# Transcription initiation factor TFIID subunit-like protein (CTHT_0068280), Chaetomium thermophilum

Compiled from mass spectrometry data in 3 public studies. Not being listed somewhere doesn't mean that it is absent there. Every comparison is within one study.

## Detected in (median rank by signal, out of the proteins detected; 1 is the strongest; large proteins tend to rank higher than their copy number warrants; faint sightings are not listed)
* mycelium | no. 1400 of 3700 (1 study)
* cultured cells | no. 2600 of 5000 (1 study)

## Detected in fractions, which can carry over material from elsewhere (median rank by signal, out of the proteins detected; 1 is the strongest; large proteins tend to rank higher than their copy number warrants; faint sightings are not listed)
* cultured cells, high-molecular-weight SEC fractions | no. 670 of 3000 (1 study)